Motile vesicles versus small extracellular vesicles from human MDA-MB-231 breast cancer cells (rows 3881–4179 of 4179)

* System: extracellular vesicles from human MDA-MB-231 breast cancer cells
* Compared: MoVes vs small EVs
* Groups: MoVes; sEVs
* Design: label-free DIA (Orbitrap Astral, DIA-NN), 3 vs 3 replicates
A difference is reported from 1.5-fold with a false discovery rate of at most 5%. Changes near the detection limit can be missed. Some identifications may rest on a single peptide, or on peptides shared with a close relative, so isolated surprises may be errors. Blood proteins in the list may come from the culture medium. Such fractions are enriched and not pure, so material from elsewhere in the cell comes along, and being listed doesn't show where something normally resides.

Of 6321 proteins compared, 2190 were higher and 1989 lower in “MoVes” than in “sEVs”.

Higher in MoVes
* IQSEC2 IQ motif and SEC7 domain-containing protein 2: 1.7×, 3/3 agree, q=0.02
* APH1A Gamma-secretase subunit APH-1A: 1.7×, 3/3 agree, q=0.0008
* TPD52 Tumor protein D52: 1.7×, 3/3 agree, q=0.0004
* MGAT4B Alpha-1,3-mannosyl-glycoprotein 4-beta-N-acetylglucosaminyltransferase B: 1.7×, 3/3 agree, q=0.0002
* GNAQ Guanine nucleotide-binding protein G(q) subunit alpha: 1.7×, 3/3 agree, q=5e-06
* ATL1 Atlastin-1: 1.7×, 3/3 agree, q=0.02
* IGF1R Insulin-like growth factor 1 receptor: 1.7×, 3/3 agree, q=0.0007
* GSTP1 Glutathione S-transferase P: 1.7×, 3/3 agree, q=2e-05
* NECAP1 Adaptin ear-binding coat-associated protein 1: 1.7×, 3/3 agree, q=0.01
* TTPAL Alpha-tocopherol transfer protein-like: 1.7×, 3/3 agree, q=0.01
* MYOF Myoferlin: 1.7×, 3/3 agree, q=1e-05
* IPO9 Importin-9: 1.7×, 3/3 agree, q=0.0002
* FLNA Filamin-A: 1.7×, 3/3 agree, q=6e-06
* BTN3A3 Butyrophilin subfamily 3 member A3: 1.7×, 3/3 agree, q=4e-05
* TMEM167B Protein kish-B: 1.7×, 3/3 agree, q=0.002
* GLT8D1 Glycosyltransferase 8 domain-containing protein 1: 1.7×, 3/3 agree, q=4e-05
* GLMN Glomulin: 1.7×, 3/3 agree, q=0.0002
* USP12 Ubiquitin carboxyl-terminal hydrolase 12: 1.7×, 3/3 agree, q=0.002
* FRMD6 FERM domain-containing protein 6: 1.7×, 3/3 agree, q=7e-05
* INSR Insulin receptor: 1.7×, 3/3 agree, q=2e-05
* ARRB1 Beta-arrestin-1: 1.7×, 3/3 agree, q=0.01
* PITPNA Phosphatidylinositol transfer protein alpha isoform: 1.7×, 3/3 agree, q=0.0004
* ADAM9 Disintegrin and metalloproteinase domain-containing protein 9: 1.7×, 3/3 agree, q=2e-05
* ASAP2 Arf-GAP with SH3 domain, ANK repeat and PH domain-containing protein 2: 1.7×, 3/3 agree, q=0.002
* TKT Transketolase: 1.7×, 3/3 agree, q=3e-05
* CD59 CD59 glycoprotein: 1.7×, 3/3 agree, q=8e-06
* GNA11 Guanine nucleotide-binding protein subunit alpha-11: 1.7×, 3/3 agree, q=4e-06
* ENPP4 Bis(5'-adenosyl)-triphosphatase ENPP4: 1.7×, 3/3 agree, q=1e-05
* FAM114A1 Protein NOXP20: 1.7×, 3/3 agree, q=0.0007
* FAM114A2 Protein FAM114A2: 1.7×, 3/3 agree, q=0.008
* TBC1D10B TBC1 domain family member 10B: 1.7×, 3/3 agree, q=0.001
* SMAGP Small cell adhesion glycoprotein: 1.7×, 3/3 agree, q=0.0009
* YWHAQ 14-3-3 protein theta: 1.7×, 3/3 agree, q=5e-06
* CARS1 Cysteine--tRNA ligase, cytoplasmic: 1.7×, 3/3 agree, q=7e-05
* BTN2A1 Butyrophilin subfamily 2 member A1: 1.7×, 3/3 agree, q=0.0005
* PBK Lymphokine-activated killer T-cell-originated protein kinase: 1.7×, 3/3 agree, q=0.0005
* LTA4H Leukotriene A-4 hydrolase: 1.7×, 3/3 agree, q=1e-05
* ANXA2 Annexin A2: 1.7×, 3/3 agree, q=0.0002
* LIMA1 LIM domain and actin-binding protein 1: 1.7×, 3/3 agree, q=0.002
* SLC4A7 Sodium bicarbonate cotransporter 3: 1.7×, 3/3 agree, q=0.001
* ATG2B Autophagy-related protein 2 homolog B: 1.7×, 3/3 agree, q=0.01
* ATP6V0D1 V-type proton ATPase subunit d 1: 1.7×, 3/3 agree, q=4e-06
* MTPN Myotrophin: 1.7×, 3/3 agree, q=0.0002
* PICALM Phosphatidylinositol-binding clathrin assembly protein: 1.7×, 3/3 agree, q=0.0006
* TGFBR3 Transforming growth factor beta receptor type 3: 1.7×, 3/3 agree, q=0.001
* UFC1 Ubiquitin-fold modifier-conjugating enzyme 1: 1.7×, 3/3 agree, q=0.01
* PAWR PRKC apoptosis WT1 regulator protein: 1.7×, 3/3 agree, q=0.002
* FSCN1 Fascin: 1.7×, 3/3 agree, q=1e-05
* SEMA4B Semaphorin-4B: 1.7×, 3/3 agree, q=0.0004
* LDLR Low-density lipoprotein receptor: 1.7×, 3/3 agree, q=6e-06
* TRMT112 Multifunctional methyltransferase subunit TRM112-like protein: 1.7×, 3/3 agree, q=0.0009
* SLC27A1 Long-chain fatty acid transport protein 1: 1.7×, 3/3 agree, q=0.004
* XYLT2 Xylosyltransferase 2: 1.7×, 3/3 agree, q=0.004
* PARVA Alpha-parvin: 1.7×, 3/3 agree, q=1e-05
* ARL1 ADP-ribosylation factor-like protein 1: 1.7×, 3/3 agree, q=8e-05
* NUDCD3 NudC domain-containing protein 3: 1.7×, 3/3 agree, q=0.007
* NUDT2 Bis(5'-nucleosyl)-tetraphosphatase [asymmetrical]: 1.7×, 3/3 agree, q=0.0004
* LSM3 U6 snRNA-associated Sm-like protein LSm3: 1.7×, 3/3 agree, q=0.0008
* RALGAPB Ral GTPase-activating protein subunit beta: 1.7×, 3/3 agree, q=0.001
* SGTA Small glutamine-rich tetratricopeptide repeat-containing protein alpha: 1.7×, 3/3 agree, q=0.0001
* CASP6 Caspase-6: 1.7×, 3/3 agree, q=0.002
* IQGAP3 Ras GTPase-activating-like protein IQGAP3: 1.7×, 3/3 agree, q=7e-06
* BRK1 Protein BRICK1: 1.7×, 3/3 agree, q=0.0003
* ATP2B4 Plasma membrane calcium-transporting ATPase 4: 1.7×, 3/3 agree, q=9e-05
* AUP1 Lipid droplet-regulating VLDL assembly factor AUP1: 1.7×, 3/3 agree, q=0.0006
* NXN Nucleoredoxin: 1.7×, 3/3 agree, q=0.0009
* HAL Histidine ammonia-lyase: 1.7×, 3/3 agree, q=0.03
* PKN1 Serine/threonine-protein kinase N1: 1.6×, 3/3 agree, q=0.0001
* PRAG1 Inactive tyrosine-protein kinase PRAG1: 1.6×, 3/3 agree, q=0.0009
* ALDH8A1 2-aminomuconic semialdehyde dehydrogenase: 1.6×, 3/3 agree, q=0.0001
* SEC14L2 SEC14-like protein 2: 1.6×, 3/3 agree, q=0.02
* RPL23A Large ribosomal subunit protein uL23: 1.6×, 3/3 agree, q=0.0002
* TXNIP Thioredoxin-interacting protein: 1.6×, 3/3 agree, q=3e-05
* PFAS Phosphoribosylformylglycinamidine synthase: 1.6×, 3/3 agree, q=5e-05
* POLR2H DNA-directed RNA polymerases I, II, and III subunit RPABC3: 1.6×, 3/3 agree, q=0.003
* AKR1A1 Aldo-keto reductase family 1 member A1: 1.6×, 3/3 agree, q=0.002
* IRF3 Interferon regulatory factor 3: 1.6×, 3/3 agree, q=0.003
* CAB39L Calcium-binding protein 39-like: 1.6×, 3/3 agree, q=0.03
* SLC5A3 Sodium/myo-inositol cotransporter: 1.6×, 3/3 agree, q=8e-05
* PPA1 Inorganic pyrophosphatase: 1.6×, 3/3 agree, q=9e-05
* GMFB Glia maturation factor beta: 1.6×, 3/3 agree, q=0.0002
* LRRFIP2 Leucine-rich repeat flightless-interacting protein 2: 1.6×, 3/3 agree, q=0.002
* DCTN3 Dynactin subunit 3: 1.6×, 3/3 agree, q=5e-05
* CAPZA2 F-actin-capping protein subunit alpha-2: 1.6×, 3/3 agree, q=0.0002
* CAVIN1 Caveolae-associated protein 1: 1.6×, 3/3 agree, q=1e-05
* CHST3 Carbohydrate sulfotransferase 3: 1.6×, 3/3 agree, q=0.001
* RASA2 Ras GTPase-activating protein 2: 1.6×, 3/3 agree, q=0.0002
* BIRC2 Baculoviral IAP repeat-containing protein 2: 1.6×, 3/3 agree, q=0.0009
* LTBR Tumor necrosis factor receptor superfamily member 3: 1.6×, 3/3 agree, q=0.001
* ELOB Elongin-B: 1.6×, 3/3 agree, q=3e-05
* CHST11 Carbohydrate sulfotransferase 11: 1.6×, 3/3 agree, q=0.0002
* VLDLR Very low-density lipoprotein receptor: 1.6×, 3/3 agree, q=0.001
* TWF1 Twinfilin-1: 1.6×, 3/3 agree, q=0.0007
* HMOX2 Heme oxygenase 2: 1.6×, 3/3 agree, q=0.002
* LGALS3 Galectin-3: 1.6×, 3/3 agree, q=9e-05
* LPCAT2 Lysophosphatidylcholine acyltransferase 2: 1.6×, 3/3 agree, q=0.001
* ADGRL2 Adhesion G protein-coupled receptor L2: 1.6×, 3/3 agree, q=0.005
* TMEM181 Transmembrane protein 181: 1.6×, 3/3 agree, q=0.0003
* DCUN1D1 DCN1-like protein 1: 1.6×, 3/3 agree, q=0.001
* LZTFL1 Leucine zipper transcription factor-like protein 1: 1.6×, 3/3 agree, q=0.005
* PDLIM5 PDZ and LIM domain protein 5: 1.6×, 3/3 agree, q=2e-05
* PRNP Major prion protein: 1.6×, 3/3 agree, q=8e-06
* DOCK4 Dedicator of cytokinesis protein 4: 1.6×, 3/3 agree, q=0.0008
* EGFR Epidermal growth factor receptor: 1.6×, 3/3 agree, q=9e-05
* RNF40 E3 ubiquitin-protein ligase BRE1B: 1.6×, 3/3 agree, q=0.002
* ATXN10 Ataxin-10: 1.6×, 3/3 agree, q=2e-05
* CA13 Carbonic anhydrase 13: 1.6×, 3/3 agree, q=0.003
* SIDT2 SID1 transmembrane family member 2: 1.6×, 3/3 agree, q=0.01
* HPS5 BLOC-2 complex member HPS5: 1.6×, 3/3 agree, q=0.01
* PTK7 Inactive tyrosine-protein kinase 7: 1.6×, 3/3 agree, q=0.0001
* GAS2L1 GAS2-like protein 1: 1.6×, 3/3 agree, q=0.02
* OGFRL1 Opioid growth factor receptor-like protein 1: 1.6×, 3/3 agree, q=0.001
* NHLRC3 NHL repeat-containing protein 3: 1.6×, 3/3 agree, q=0.002
* PSENEN Gamma-secretase subunit PEN-2: 1.6×, 3/3 agree, q=0.03
* CAPN1 Calpain-1 catalytic subunit: 1.6×, 3/3 agree, q=2e-05
* PDZD11 PDZ domain-containing protein 11: 1.6×, 3/3 agree, q=0.02
* ARF4 ADP-ribosylation factor 4: 1.6×, 3/3 agree, q=9e-06
* PLK1 Serine/threonine-protein kinase PLK1: 1.6×, 3/3 agree, q=8e-05
* PSMB3 Proteasome subunit beta type-3: 1.6×, 3/3 agree, q=3e-05
* ECT2 Protein ECT2: 1.6×, 3/3 agree, q=0.007
* EFHD2 EF-hand domain-containing protein D2: 1.6×, 3/3 agree, q=0.0001
* SLC41A1 Solute carrier family 41 member 1: 1.6×, 3/3 agree, q=0.003
* ANXA5 Annexin A5: 1.6×, 3/3 agree, q=5e-05
* UBE2K Ubiquitin-conjugating enzyme E2 K: 1.6×, 3/3 agree, q=5e-05
* RALGAPA1 Ral GTPase-activating protein subunit alpha-1: 1.6×, 3/3 agree, q=0.001
* APIP Methylthioribulose-1-phosphate dehydratase: 1.6×, 3/3 agree, q=0.04
* HEATR6 HEAT repeat-containing protein 6: 1.6×, 3/3 agree, q=0.006
* CALCOCO1 Calcium-binding and coiled-coil domain-containing protein 1: 1.6×, 3/3 agree, q=0.009
* CAND1 Cullin-associated NEDD8-dissociated protein 1: 1.6×, 3/3 agree, q=4e-05
* RPL22 Large ribosomal subunit protein eL22: 1.6×, 3/3 agree, q=0.0004
* ARHGAP18 Rho GTPase-activating protein 18: 1.6×, 3/3 agree, q=7e-05
* YIPF1 Protein YIPF1: 1.6×, 3/3 agree, q=0.001
* AP1B1 AP-1 complex subunit beta-1: 1.6×, 3/3 agree, q=0.0007
* ARHGAP29 Rho GTPase-activating protein 29: 1.6×, 3/3 agree, q=0.0008
* TPBG Trophoblast glycoprotein: 1.6×, 3/3 agree, q=6e-05
* MCTS1 Malignant T-cell-amplified sequence 1: 1.6×, 3/3 agree, q=0.0005
* VAT1 Synaptic vesicle membrane protein VAT-1 homolog: 1.6×, 3/3 agree, q=3e-05
* LDHA L-lactate dehydrogenase A chain: 1.6×, 3/3 agree, q=0.0001
* NBAS NBAS subunit of NRZ tethering complex: 1.6×, 3/3 agree, q=0.004
* LRRC8A Volume-regulated anion channel subunit LRRC8A: 1.6×, 3/3 agree, q=1e-05
* RHOA Transforming protein RhoA: 1.6×, 3/3 agree, q=9e-06
* LRRC8D Volume-regulated anion channel subunit LRRC8D: 1.6×, 3/3 agree, q=0.0002
* UBE2C Ubiquitin-conjugating enzyme E2 C: 1.6×, 3/3 agree, q=0.004
* TWF2 Twinfilin-2: 1.6×, 3/3 agree, q=0.0007
* UBE2N Ubiquitin-conjugating enzyme E2 N: 1.6×, 3/3 agree, q=0.0001
* SERPINB1 Leukocyte elastase inhibitor: 1.6×, 3/3 agree, q=4e-05
* ARMC6 Armadillo repeat-containing protein 6: 1.6×, 3/3 agree, q=0.0007
* RO60 RNA-binding protein RO60: 1.6×, 3/3 agree, q=0.0002
* RDH14 Retinol dehydrogenase 14: 1.6×, 3/3 agree, q=0.0002
* ATP1A2 Sodium/potassium-transporting ATPase subunit alpha-2: 1.6×, 3/3 agree, q=0.02
* RASAL2 Ras GTPase-activating protein nGAP: 1.6×, 3/3 agree, q=0.0006
* HPCAL1 Hippocalcin-like protein 1: 1.6×, 3/3 agree, q=2e-05
* MACF1 Microtubule-actin cross-linking factor 1, isoforms 1/2/3/4/5: 1.6×, 3/3 agree, q=5e-05
* INPP5A Inositol polyphosphate-5-phosphatase A: 1.5×, 3/3 agree, q=0.0004
* SLC39A14 Metal cation symporter ZIP14: 1.5×, 3/3 agree, q=0.001
* PGAM1 Phosphoglycerate mutase 1: 1.5×, 3/3 agree, q=2e-05
* SKP1 S-phase kinase-associated protein 1: 1.5×, 3/3 agree, q=0.0006
* NCSTN Nicastrin: 1.5×, 3/3 agree, q=0.004
* SERPINB8 Serpin B8: 1.5×, 3/3 agree, q=0.003
* PSMD9 26S proteasome non-ATPase regulatory subunit 9: 1.5×, 3/3 agree, q=0.0002
* PPM1F Protein phosphatase 1F: 1.5×, 3/3 agree, q=0.03
* FUT4 Alpha-(1,3)-fucosyltransferase 4: 1.5×, 3/3 agree, q=0.02
* RPS25 Small ribosomal subunit protein eS25: 1.5×, 3/3 agree, q=0.0001
* DCTPP1 dCTP pyrophosphatase 1: 1.5×, 3/3 agree, q=0.001
* PIP5K1A Phosphatidylinositol 4-phosphate 5-kinase type-1 alpha: 1.5×, 3/3 agree, q=0.0004
* VAPA Vesicle-associated membrane protein-associated protein A: 1.5×, 3/3 agree, q=0.0002
* PSMB5 Proteasome subunit beta type-5: 1.5×, 3/3 agree, q=0.0001
* RPS15A Small ribosomal subunit protein uS8: 1.5×, 3/3 agree, q=0.0004
* ERI3 ERI1 exoribonuclease 3: 1.5×, 3/3 agree, q=0.004
* TCIRG1 V-type proton ATPase 116 kDa subunit a 3: 1.5×, 3/3 agree, q=8e-05
* CAB39 Calcium-binding protein 39: 1.5×, 3/3 agree, q=4e-05
* DNAJC9 DnaJ homolog subfamily C member 9: 1.5×, 3/3 agree, q=0.002
* RAB2A Ras-related protein Rab-2A: 1.5×, 3/3 agree, q=2e-05
* RAB27B Ras-related protein Rab-27B: 1.5×, 3/3 agree, q=0.007
* DENND1A DENN domain-containing protein 1A: 1.5×, 3/3 agree, q=0.04
* CADM4 Cell adhesion molecule 4: 1.5×, 3/3 agree, q=0.01
* PPP5C Serine/threonine-protein phosphatase 5: 1.5×, 3/3 agree, q=0.0006
* PLEKHO2 Pleckstrin homology domain-containing family O member 2: 1.5×, 3/3 agree, q=0.02
* TRAF7 E3 ubiquitin-protein ligase TRAF7: 1.5×, 3/3 agree, q=0.05
* NUF2 Kinetochore protein Nuf2: 1.5×, 3/3 agree, q=0.001
* TEX30 Testis-expressed protein 30: 1.5×, 3/3 agree, q=0.05
* PLPBP Pyridoxal phosphate homeostasis protein: 1.5×, 3/3 agree, q=0.02
* AP2M1 AP-2 complex subunit mu: 1.5×, 3/3 agree, q=1e-05
* NADSYN1 Glutamine-dependent NAD(+) synthetase: 1.5×, 3/3 agree, q=0.003
* ITPA Inosine triphosphate pyrophosphatase: 1.5×, 3/3 agree, q=0.04
* CLTB Clathrin light chain B: 1.5×, 3/3 agree, q=0.0007
* KIAA1549 UPF0606 protein KIAA1549: 1.5×, 3/3 agree, q=0.0005
* UPF3B Regulator of nonsense transcripts 3B: 1.5×, 3/3 agree, q=0.05
* CALB2 Calretinin: 1.5×, 3/3 agree, q=0.0001
* CKLF Chemokine-like factor: 1.5×, 3/3 agree, q=0.03
* CTNNB1 Catenin beta-1: 1.5×, 3/3 agree, q=0.0003
* VIPR1 Vasoactive intestinal polypeptide receptor 1: 1.5×, 3/3 agree, q=0.02
* POLR1D DNA-directed RNA polymerases I and III subunit RPAC2: 1.5×, 3/3 agree, q=0.006
* NBR1 Next to BRCA1 gene 1 protein: 1.5×, 3/3 agree, q=0.009
* ATL2 Atlastin-2: 1.5×, 3/3 agree, q=0.02
* CDC34 Ubiquitin-conjugating enzyme E2 R1: 1.5×, 3/3 agree, q=0.005
* UXT Protein UXT: 1.5×, 3/3 agree, q=0.002
* SAMD4B Protein Smaug homolog 2: 1.5×, 3/3 agree, q=0.02
* TTC4 Tetratricopeptide repeat protein 4: 1.5×, 3/3 agree, q=0.02
* ITGA5 Integrin alpha-5: 1.5×, 3/3 agree, q=4e-05
* SLC5A6 Sodium-dependent multivitamin transporter: 1.5×, 3/3 agree, q=0.0002
* TMEM50A Transmembrane protein 50A: 1.5×, 3/3 agree, q=0.0004
* TRIP6 Thyroid receptor-interacting protein 6: 1.5×, 3/3 agree, q=0.008
* FAM174A Membrane protein FAM174A: 1.5×, 3/3 agree, q=0.03
* DIAPH1 Protein diaphanous homolog 1: 1.5×, 3/3 agree, q=3e-05
* ADRM1 Proteasomal ubiquitin receptor ADRM1: 1.5×, 3/3 agree, q=0.001
* AP1M1 AP-1 complex subunit mu-1: 1.5×, 3/3 agree, q=0.0003
* AKR1B1 Aldo-keto reductase family 1 member B1: 1.5×, 3/3 agree, q=0.0006
* RDX Radixin: 1.5×, 3/3 agree, q=5e-05
* MEA1 Male-enhanced antigen 1: 1.5×, 3/3 agree, q=0.04
* STIM1 Stromal interaction molecule 1: 1.5×, 3/3 agree, q=0.002
* TOR2A Torsin-2A: 1.5×, 3/3 agree, q=0.01
* TRAF1 TNF receptor-associated factor 1: 1.5×, 3/3 agree, q=0.005
* ARHGDIA Rho GDP-dissociation inhibitor 1: 1.5×, 3/3 agree, q=3e-05

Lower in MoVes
* HMGCS1 Hydroxymethylglutaryl-CoA synthase, cytoplasmic: 1.6×, 3/3 agree, q=0.0005
* LYN Tyrosine-protein kinase Lyn: 1.6×, 3/3 agree, q=3e-05
* IKBKB Inhibitor of nuclear factor kappa-B kinase subunit beta: 1.6×, 3/3 agree, q=0.002
* LRRC57 Leucine-rich repeat-containing protein 57: 1.6×, 3/3 agree, q=0.0007
* PRMT3 Protein arginine N-methyltransferase 3: 1.6×, 3/3 agree, q=0.0008
* HDAC6 Protein deacetylase HDAC6: 1.6×, 3/3 agree, q=0.0004
* ARL13B ADP-ribosylation factor-like protein 13B: 1.6×, 3/3 agree, q=0.002
* QNG1 Queuosine 5'-phosphate N-glycosylase/hydrolase: 1.6×, 3/3 agree, q=0.02
* NPLOC4 Nuclear protein localization protein 4 homolog: 1.6×, 3/3 agree, q=0.0002
* MAPKAP1 Target of rapamycin complex 2 subunit MAPKAP1: 1.6×, 3/3 agree, q=0.05
* SLCO3A1 Solute carrier organic anion transporter family member 3A1: 1.6×, 3/3 agree, q=0.05
* TMEM237 Transmembrane protein 237: 1.6×, 3/3 agree, q=0.005
* TRMT6 tRNA (adenine(58)-N(1))-methyltransferase non-catalytic subunit TRM6: 1.6×, 3/3 agree, q=0.01
* NLRP2 NACHT, LRR and PYD domains-containing protein 2: 1.6×, 3/3 agree, q=0.01
* DNAJB6 DnaJ homolog subfamily B member 6: 1.6×, 3/3 agree, q=0.0002
* PAG1 Phosphoprotein associated with glycosphingolipid-enriched microdomains 1: 1.6×, 3/3 agree, q=0.004
* ATAD2 ATPase family AAA domain-containing protein 2: 1.6×, 3/3 agree, q=0.02
* HEATR1 HEAT repeat-containing protein 1: 1.6×, 3/3 agree, q=0.002
* LANCL1 Glutathione S-transferase LANCL1: 1.6×, 3/3 agree, q=0.0002
* SEC23IP SEC23-interacting protein: 1.6×, 3/3 agree, q=2e-05
* FRMD4A FERM domain-containing protein 4A: 1.6×, 3/3 agree, q=0.01
* SAC3D1 SAC3 domain-containing protein 1: 1.6×, 3/3 agree, q=0.03
* CHRNB1 Acetylcholine receptor subunit beta: 1.6×, 3/3 agree, q=0.04
* WDR70 WD repeat-containing protein 70: 1.6×, 3/3 agree, q=0.05
* PSD3 PH and SEC7 domain-containing protein 3: 1.6×, 3/3 agree, q=0.01
* HRAS GTPase HRas: 1.6×, 3/3 agree, q=3e-05
* COPE Coatomer subunit epsilon: 1.6×, 3/3 agree, q=0.0003
* BTF3L4 Transcription factor BTF3 homolog 4: 1.6×, 3/3 agree, q=0.04
* MID1 E3 ubiquitin-protein ligase Midline-1: 1.6×, 3/3 agree, q=0.01
* DYSF Dysferlin: 1.5×, 3/3 agree, q=2e-05
* RAB11A Ras-related protein Rab-11A: 1.5×, 3/3 agree, q=1e-05
* URGCP Up-regulator of cell proliferation: 1.5×, 3/3 agree, q=0.003
* GGA3 ADP-ribosylation factor-binding protein GGA3: 1.5×, 3/3 agree, q=0.05
* PSMD6 26S proteasome non-ATPase regulatory subunit 6: 1.5×, 3/3 agree, q=2e-05
* PYCR3 Pyrroline-5-carboxylate reductase 3: 1.5×, 3/3 agree, q=0.02
* HDLBP Vigilin: 1.5×, 3/3 agree, q=0.0001
* RRM1 Ribonucleoside-diphosphate reductase large subunit: 1.5×, 3/3 agree, q=5e-05
* FLVCR1 Choline/ethanolamine transporter FLVCR1: 1.5×, 3/3 agree, q=0.002
* TSEN34 tRNA-splicing endonuclease subunit Sen34: 1.5×, 3/3 agree, q=0.01
* KBTBD2 Kelch repeat and BTB domain-containing protein 2: 1.5×, 3/3 agree, q=0.01
* ATP6V1H V-type proton ATPase subunit H: 1.5×, 3/3 agree, q=0.0004
* ACLY ATP-citrate synthase: 1.5×, 3/3 agree, q=2e-05
* SCYL1 N-terminal kinase-like protein: 1.5×, 3/3 agree, q=0.0004
* CTBP2 C-terminal-binding protein 2: 1.5×, 3/3 agree, q=0.004
* PARP12 Protein mono-ADP-ribosyltransferase PARP12: 1.5×, 3/3 agree, q=0.002
* UCKL1 Uridine-cytidine kinase-like 1: 1.5×, 3/3 agree, q=0.005
* EDF1 Endothelial differentiation-related factor 1: 1.5×, 3/3 agree, q=0.0004
* NAGK N-acetyl-D-glucosamine kinase: 1.5×, 3/3 agree, q=7e-05
* EPS8L2 Epidermal growth factor receptor kinase substrate 8-like protein 2: 1.5×, 3/3 agree, q=0.0001
* BIRC6 Dual E2 ubiquitin-conjugating enzyme/E3 ubiquitin-protein ligase BIRC6: 1.5×, 3/3 agree, q=0.0006
* EIF3M Eukaryotic translation initiation factor 3 subunit M: 1.5×, 3/3 agree, q=0.0001
* NAA16 N-alpha-acetyltransferase 16, NatA auxiliary subunit: 1.5×, 3/3 agree, q=0.003
* MAN1A1 Mannosyl-oligosaccharide 1,2-alpha-mannosidase IA: 1.5×, 3/3 agree, q=0.02
* SF3B5 Splicing factor 3B subunit 5: 1.5×, 3/3 agree, q=0.02
* LAMB1 Laminin subunit beta-1: 1.5×, 3/3 agree, q=0.0001
* CCDC22 Coiled-coil domain-containing protein 22: 1.5×, 3/3 agree, q=0.0003
* GINM1 Glycoprotein integral membrane protein 1: 1.5×, 3/3 agree, q=0.006
* SMAD5 Mothers against decapentaplegic homolog 5: 1.5×, 3/3 agree, q=0.001
* PROS1 Vitamin K-dependent protein S: 1.5×, 3/3 agree, q=0.04
* SET Protein SET: 1.5×, 3/3 agree, q=0.0005
* BAG6 Large proline-rich protein BAG6: 1.5×, 3/3 agree, q=0.0002
* PAXBP1 PAX3- and PAX7-binding protein 1: 1.5×, 3/3 agree, q=0.02
* HSPA2 Heat shock-related 70 kDa protein 2: 1.5×, 3/3 agree, q=0.002
* NCBP1 Nuclear cap-binding protein subunit 1: 1.5×, 3/3 agree, q=0.0009
* MFSD12 Major facilitator superfamily domain-containing protein 12: 1.5×, 3/3 agree, q=0.01
* ATG5 Autophagy protein 5: 1.5×, 3/3 agree, q=0.004
* MAP2K2 Dual specificity mitogen-activated protein kinase kinase 2: 1.5×, 3/3 agree, q=6e-05
* TMEM184C Transmembrane protein 184C: 1.5×, 3/3 agree, q=0.02
* VPS52 Vacuolar protein sorting-associated protein 52 homolog: 1.5×, 3/3 agree, q=0.02
* ABCA3 Phospholipid-transporting ATPase ABCA3: 1.5×, 3/3 agree, q=0.02
* WDFY3 WD repeat and FYVE domain-containing protein 3: 1.5×, 3/3 agree, q=0.001
* SEPTIN10 Septin-10: 1.5×, 3/3 agree, q=0.001
* DNM1 Dynamin-1: 1.5×, 3/3 agree, q=0.02
* XPO4 Exportin-4: 1.5×, 3/3 agree, q=0.002
* MAPKAPK2 MAP kinase-activated protein kinase 2: 1.5×, 3/3 agree, q=0.0004
* EPB41 Protein 4.1: 1.5×, 3/3 agree, q=0.003
* ZC3HAV1 Zinc finger CCCH-type antiviral protein 1: 1.5×, 3/3 agree, q=0.0001
* SLC43A1 Large neutral amino acids transporter small subunit 3: 1.5×, 3/3 agree, q=0.0006
* CPSF6 Cleavage and polyadenylation specificity factor subunit 6: 1.5×, 3/3 agree, q=0.0006
* MFSD14B Hippocampus abundant transcript-like protein 1: 1.5×, 3/3 agree, q=0.002
* SYNE2 Nesprin-2: 1.5×, 3/3 agree, q=0.01
* SRP54 Signal recognition particle subunit SRP54: 1.5×, 3/3 agree, q=0.001
* ZFYVE26 Zinc finger FYVE domain-containing protein 26: 1.5×, 3/3 agree, q=0.009
* NAPRT Nicotinate phosphoribosyltransferase: 1.5×, 3/3 agree, q=0.02
* YTHDC2 3'-5' RNA helicase YTHDC2: 1.5×, 3/3 agree, q=0.002